Pseudomonas putida KT2440 isoprenol-producing strain: CRISPRi knockdown of PP_0812, PP_0813 and PP_4189 versus control strain

Pseudomonas putida KT2440 carrying an engineered isoprenol pathway was given a CRISPR interference array, which uses dead Cas9 to block transcription of the target genes and often of genes downstream of them. The guides target PP_0812 and PP_0813, the first two genes of the cytochrome bo3 ubiquinol oxidase (cyo) operon, and PP_4189, in the gene cluster for 2-oxoglutarate dehydrogenase and succinyl-CoA synthetase of the TCA cycle. It is compared with the control strain of the same screening round.

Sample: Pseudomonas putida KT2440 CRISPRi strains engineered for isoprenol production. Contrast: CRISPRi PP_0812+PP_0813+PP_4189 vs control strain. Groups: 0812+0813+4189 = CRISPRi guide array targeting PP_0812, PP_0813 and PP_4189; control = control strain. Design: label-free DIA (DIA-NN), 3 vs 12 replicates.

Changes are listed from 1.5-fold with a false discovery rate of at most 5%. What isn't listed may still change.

Of 1921 proteins tested, 101 were higher and 140 lower in “0812+0813+4189” than in “control”.

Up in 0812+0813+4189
pntAA proton-translocating NAD(P)(+) transhydrogenase  47×
pntB NAD(P) transhydrogenase subunit beta  19×
PP_4748 Amino acid ABC transporter, periplasmic amino acid-binding protein  11×
fumC-I Fumarate hydratase class II  9.8×
cspD Cold shock-like protein CspD  8.4×
pvdM Dipeptidase  7.7×
fpvA Outer membrane ferripyoverdine receptor FpvA, TonB-dependent  6.6×
PP_3781 Oxygen-independent Coproporphyrinogen III oxidase family protein  5.7×
PP_2345 PepSY domain-containing protein  5.1×
yfcH Conserved protein with NAD(P)-binding Rossmann-fold domain  4.8×
ruvA Holliday junction branch migration complex subunit RuvA  4.7×
hyi Hydroxypyruvate isomerase  4.5×
PP_2884 XRE family transcriptional regulator  4.4×
livF-II High-affinity branched-chain amino acid transport ATP-binding protein  4.2×
PP_5467 DUF945 family protein  4.2×
PP_4785 Sel1 repeat family protein  4.1×
ampD 1,6-anhydro-N-acetylmuramyl-L-alanine amidase AmpD  3.8×
phnW 2-aminoethylphosphonate--pyruvate transaminase  3.7×
ccoP-II Cbb3-type cytochrome c oxidase subunit  3.6×
PP_3775 Sarcosine oxidase  3.6×
PP_3563 SCP domain-containing protein  3.5×
pvdY Hydroxyproline acetylase  3.5×
PP_2330 ATP-grasp domain-containing protein  3.5×
PP_4555 YCII-related domain-containing protein  3.4×
PP_4554 Activator of Hsp90 ATPase homologue 1-like C-terminal domain-containing protein  3.4×
PP_4616 YebG family protein  3.3×
PP_2380 Transporter  3.3×
PP_3704 Uncharacterized protein  3.2×
nadK NAD kinase  3.2×
PP_4399 Glutamine synthetase  3.1×
PP_2792 DUF6285 domain-containing protein  3.1×
ispF 2-C-methyl-D-erythritol 2,4-cyclodiphosphate synthase  3×
exbB Biopolymer transport protein ExbB  3×
PP_0544 Arginine/agmatine antiporter  3×
braF High-affinity branched-chain amino acid transport ATP-binding protein BraF  2.9×
ydcS Polyamine ABC transporter, periplasmic polyamine-binding protein  2.9×
ccoO-I Cytochrome c oxidase subunit, cbb3-type  2.9×
PP_0765 Adhesin  2.8×
PP_5651 Uncharacterized protein  2.8×
PP_2474 Glutathione S-transferase family protein  2.8×
PP_2794 Oxidoreductase, short chain dehydrogenase/reductase family  2.8×
sspB ClpXP protease specificity-enhancing factor  2.8×
PP_1510 Carboxyvinyl-carboxyphosphonate phosphorylmutase  2.7×
PP_2793 Acyl-CoA dehydrogenase family protein  2.7×
PP_4470 Transcriptional regulator (Arc domain-containing)  2.6×
PP_5113 Predicted Zn-dependent peptidases  2.5×
PP_4260 FixH family protein  2.5×
yhdX Amino acid ABC transporter-permease subunit  2.5×
PP_0020 Uncharacterized protein  2.4×
proC Pyrroline-5-carboxylate reductase  2.4×
phnX Phosphonoacetaldehyde hydrolase  2.4×
PP_1235 thioredoxin-dependent peroxiredoxin  2.4×
rsmA Ribosomal RNA small subunit methyltransferase A  2.4×
PP_1157 Acetolactate synthase  2.3×
cheZ Protein phosphatase CheZ  2.3×
csrA Translational regulator CsrA  2.3×
murB UDP-N-acetylenolpyruvoylglucosamine reductase  2.2×
PP_1686 Glutathione peroxidase  2.2×
dapF Diaminopimelate epimerase  2.1×
orn Oligoribonuclease  2.1×
PP_5100 dITP/XTP pyrophosphatase  2.1×
PP_4867 Branched-chain amino acid ABC transporter, periplasmic amino acid-binding protein (BraC-like)  2.1×
czrSA Sensor protein  2.1×
PP_1959 Uncharacterized protein  2.1×
PP_1816 Alcohol dehydrogenase, zinc-containing  2.1×
hisF Imidazole glycerol phosphate synthase subunit HisF  2.1×
PP_1519 Lipoprotein  2.1×
cc Cytochrome c4  2.1×
PP_5378 Metal-binding protein  2×
PP_0913 Imelysin-like domain-containing protein  2×
aacs Acetoacetyl-coenzyme A synthetase  2×
PP_0412 Polyamine ABC transporter, periplasmic polyamine-binding protein  2×
PP_2442 UPF0502 protein PP_2442  1.9×
PP_5737 Uncharacterized protein  1.9×
urtE Urea ABC transporter, ATP-binding protein  1.9×
PP_3033 Transcriptional repressor, CI/C2 family  1.9×
PP_3108 Rhs-related protein  1.9×
PP_4345 Transcriptional regulator, GntR family  1.9×
PP_1622 Metallopeptidase, M23B subfamily  1.8×
PP_3705 GAF domain-containing protein  1.8×
PP_1633 Quorum-sensing-regulated virulence factor  1.8×
cbcX Choline / betaine / carnitine ABC transporter-substrate binding protein  1.8×
PP_0893 ThiJ/PfpI family protein  1.7×
PP_4448 Helicase HerA central domain-containing protein  1.7×
regA Photosynthetic apparatus regulatory protein RegA  1.7×
spuI Glutamylpolyamine synthetase  1.6×
PP_5039 DUF924 domain-containing protein  1.6×
rsmG Ribosomal RNA small subunit methyltransferase G  1.6×
PP_0766 DUF1329 domain-containing protein  1.6×
PP_1666 DUF2066 domain-containing protein  1.6×
gtsA Mannose/glucose ABC transporter, glucose-binding periplasmic protein  1.6×
PP_0759 Peptidase M48 domain-containing protein  1.6×
oprB-I Carbohydrate-selective porin  1.6×
PP_4178 Dienelactone hydrolase family protein  1.5×
PP_1372 AAA+ ATPase domain-containing protein  1.5×
pucM 5-hydroxyisourate hydrolase  1.5×
artJ L-arginine ABC transporter-periplasmic binding subunit  1.5×

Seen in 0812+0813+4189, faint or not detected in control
syrB Syringomycin biosynthesis enzyme 2  3/3 replicates
dppA-I Dipeptide ABC transporter-periplasmic binding protein  3/3 replicates
PP_2379 Cytochrome oxidase biogenesis protein  3/3 replicates
PP_3802 Cation ABC transporter, ATP-binding protein  3/3 replicates

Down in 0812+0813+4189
aldB-II Aldehyde dehydrogenase  130×
cyoB Cytochrome bo(3) ubiquinol oxidase subunit 1  30×
emrA Multidrug efflux transport system-membrane fusion protein  15×
pedE Quinoprotein alcohol dehydrogenase PedE  10×
hexR HTH-type transcriptional regulator HexR  9.6×
cyoA Ubiquinol oxidase subunit 2  8.9×
aceA Isocitrate lyase  8.5×
rlmD 23S rRNA (uracil(1939)-C(5))-methyltransferase RlmD  6.2×
yqeF Acetyl-CoA acetyltransferase  6.2×
PP_4856 Bacterioferritin  6.1×
pqqC Pyrroloquinoline-quinone synthase  5.5×
pqqE PqqA peptide cyclase  4.9×
yggW Heme chaperone HemW  4.7×
PP_1272 Multidrug efflux MFS membrane fusion protein  4.6×
lipA Lipoyl synthase  4.5×
folK 2-amino-4-hydroxy-6-hydroxymethyldihydropteridine pyrophosphokinase  4.5×
nicB Nicotinate dehydrogenase subunit B  4.3×
pqqB Coenzyme PQQ synthesis protein B  4.3×
PP_2130 Soluble lytic transglycosylase  4.1×
sucC Succinate--CoA ligase [ADP-forming] subunit beta  4.1×
PP_2052 Bifunctional enzyme: sugar-phosphatase/mannitol-1-phosphate 5-dehydrogenase  3.7×
PP_1658 Nucleoprotein/polynucleotide-associated enzyme  3.7×
dadA2 D-amino acid dehydrogenase 2  3.6×
PP_3825 DUF1883 domain-containing protein  3.6×
PP_4760 Alcohol dehydrogenase, zinc-containing  3.3×
PP_4911 ABC-type transport auxiliary lipoprotein component domain-containing protein  3×
ccoN-II cytochrome-c oxidase  2.9×
capB Cold shock protein CapB  2.9×
PP_5700 Ribosomal subunit interface protein  2.9×
sucA oxoglutarate dehydrogenase (succinyl-transferring)  2.8×
sucD Succinate--CoA ligase  2.8×
PP_5322 Metal ion transporter  2.7×
PP_5019 Ribosomal RNA small subunit methyltransferase E  2.7×
PP_0971 SnoaL-like domain-containing protein  2.7×
hrpA ATP-dependent helicase HrpA  2.7×
PP_2182 ProQ/FinO domain-containing protein  2.6×
sucB Dihydrolipoyllysine-residue succinyltransferase component of 2-oxoglutarate dehydrogenase complex  2.6×
lpdV Dihydrolipoyl dehydrogenase  2.6×
PP_0375 Prolyl oligopeptidase family protein  2.5×
PP_1389 Oxaloacetate decarboxylase  2.5×
PP_1503 DUF4398 domain-containing protein  2.4×
hmgA Homogentisate 1,2-dioxygenase  2.4×
glpK Glycerol kinase  2.4×
PP_5550 DUF4325 domain-containing protein  2.4×
kguE Epimerase  2.4×
tufA Elongation factor Tu-A  2.3×
ftsX Cell division protein FtsX  2.3×
PP_2220 C4-type zinc finger protein, DksA/TraR family  2.3×
PP_4018 Acetyltransferase, GNAT family  2.3×
rluB Pseudouridine synthase  2.2×
lpdG Dihydrolipoyl dehydrogenase  2.2×
rpsS Small ribosomal subunit protein uS19  2.2×
PP_5458 Secreted protein  2.1×
PP_0596 Omega-amino acid--pyruvate aminotransferase  2.1×
PP_0017 Transcriptional regulator  2×
mreC Cell shape-determining protein MreC  2×
deaD ATP-dependent RNA helicase DeaD  2×
PP_2059 UPF0337 protein PP_2059  2×
PP_2223 Uncharacterized protein  2×
PP_0870 Glycine betaine/carnitine/choline ABC transporter, periplasmic binding protein  2×
PP_2233 Hydrolase, isochorismatase family  1.9×
PP_3383 Gluconate 2-dehydrogenase flavoprotein subunit  1.9×
ptxS HTH-type transcriptional regulator PtxS  1.9×
PP_0019 Transcriptional regulator  1.9×
sdhA Succinate dehydrogenase flavoprotein subunit  1.9×
ygaU Regulator of murein cross-linking  1.9×
ycfJ Regulator of flagellation  1.9×
ilvI Acetolactate synthase  1.9×
rbfA Ribosome-binding factor A  1.9×
sdhB Succinate dehydrogenase iron-sulfur subunit  1.9×
argJ Arginine biosynthesis bifunctional protein ArgJ  1.8×
rpmA Large ribosomal subunit protein bL27  1.8×
ilvH Acetolactate synthase small subunit  1.8×
PP_3415 Transcriptional regulator, LacI family  1.8×
clpA ATP-dependent serine protease  1.8×
PP_3693 Transcriptional regulator MvaT, P16 subunit  1.8×
kguK 2-ketogluconokinase  1.8×
spuB Glutamylpolyamine synthetase  1.8×
PP_5426 Uncharacterized protein  1.8×
bkdAB Branched-chain alpha-keto acid dehydrogenase complex, beta subunit  1.8×
PP_1398 Flavin reductase like domain-containing protein  1.7×
PP_1359 Membrane protein FxsA  1.7×
sdhE FAD assembly factor SdhE  1.7×
ureC Urease subunit alpha  1.7×
PP_2364 Peptidase M14 carboxypeptidase A domain-containing protein  1.7×
gcvP1 Glycine dehydrogenase (decarboxylating) 1  1.7×
PP_2128 CheV-like chemotaxis protein  1.7×
hpd 4-hydroxyphenylpyruvate dioxygenase  1.7×
ppa Inorganic pyrophosphatase  1.7×
rhlE ATP-dependent RNA helicase RhlE  1.7×
parC DNA topoisomerase 4 subunit A  1.7×
nuoE NADH-quinone oxidoreductase subunit E  1.7×
tpx Thiol peroxidase  1.6×
mmsA-I methylmalonate-semialdehyde dehydrogenase (CoA acylating)  1.6×
ptxD Phosphonate dehydrogenase  1.6×
thiI tRNA sulfurtransferase  1.6×
thiC Phosphomethylpyrimidine synthase  1.6×
PP_4515 Transcriptional regulator, MarR family  1.6×
ftsE Cell division ATP-binding protein FtsE  1.6×
oxyR Hydrogen peroxide-inducible genes activator  1.6×
algC Phosphomannomutase/phosphoglucomutase  1.6×
nuoG NADH-quinone oxidoreductase subunit G  1.6×
astA-II Arginine N-succinyltransferase, subunit alpha  1.6×
flhF Flagellar biosynthesis protein FlhF  1.6×
ilvC Ketol-acid reductoisomerase (NADP(+))  1.6×
smpB SsrA-binding protein  1.6×
aroB 3-dehydroquinate synthase  1.6×
rpsM Small ribosomal subunit protein uS13  1.6×
oprG Outer membrane protein OprG  1.6×
clpV Protein ClpV1  1.6×
rpsG Small ribosomal subunit protein uS7  1.6×
rpmF Large ribosomal subunit protein bL32  1.6×
rpsL Small ribosomal subunit protein uS12  1.6×
rpsJ Small ribosomal subunit protein uS10  1.6×
rpsD Small ribosomal subunit protein uS4  1.6×
leuA 2-isopropylmalate synthase  1.5×
rpsK Small ribosomal subunit protein uS11  1.5×
calB Aldehyde dehydrogenase  1.5×
rpsH Small ribosomal subunit protein uS8  1.5×
PP_1113 cysteine synthase  1.5×
nuoH NADH-quinone oxidoreductase subunit H  1.5×
rpsU Small ribosomal subunit protein bS21  1.5×
PP_1502 OmpA family protein  1.5×
gltB L-glutamate synthase(NADPH) alpha subunit  1.5×
rpoZ DNA-directed RNA polymerase subunit omega  1.5×
ibpA Small heat shock protein IbpA  1.5×
rpsI Small ribosomal subunit protein uS9  1.5×
aceF Acetyltransferase component of pyruvate dehydrogenase complex  1.5×
rpsE Small ribosomal subunit protein uS5  1.5×
rplL Large ribosomal subunit protein bL12  1.5×

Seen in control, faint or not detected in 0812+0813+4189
PP_1399 Heme utilization protein  12/12 replicates
PP_2663 GfdT protein  12/12 replicates
PP_2662 Porin domain-containing protein  11/12 replicates
PP_2668 ABC efflux transporter, ATP-binding protein  12/12 replicates
agmR Glycerol metabolism activator  11/12 replicates
PP_2666 Rhodanese domain-containing protein  12/12 replicates
PP_2678 Hydrolase  10/12 replicates
rppH RNA pyrophosphohydrolase  10/12 replicates
PP_2664 histidine kinase  10/12 replicates
PP_2677 Quinoprotein dehydrogenase-associated SoxYZ-like carrier  11/12 replicates

cyoB and cyoA are strongly reduced, and succinyl-CoA synthetase sucC is about fourfold lower, consistent with the guides. The NAD(P) transhydrogenase pntAA and pntB and fumarase fumC-I rise, alongside siderophore and iron-uptake proteins and the cbb3 oxidase subunit ccoP-II. The alcohol-oxidation enzymes aldB-II and pedE and the PQQ synthesis proteins are markedly lower.